## Katanin p60 ATPase-containing subunit A-like 2 (Katnal2) in Rattus norvegicus

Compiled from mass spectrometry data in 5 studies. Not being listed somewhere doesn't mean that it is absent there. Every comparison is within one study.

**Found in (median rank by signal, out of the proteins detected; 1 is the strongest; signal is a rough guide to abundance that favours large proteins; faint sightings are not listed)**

prostate	#120 of 3900 (1 study)
bronchoalveolar lavage fluid	#140 of 470 (1 study)
primary hepatocytes	#460 of 2200 (1 study)
medial amygdala	#1300 of 4500 (1 study)

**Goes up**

left ventricle myocardium of adult Wistar rats; supravalvar aortic stenosis vs sham control, both sedentary: 2.4-fold (n=10)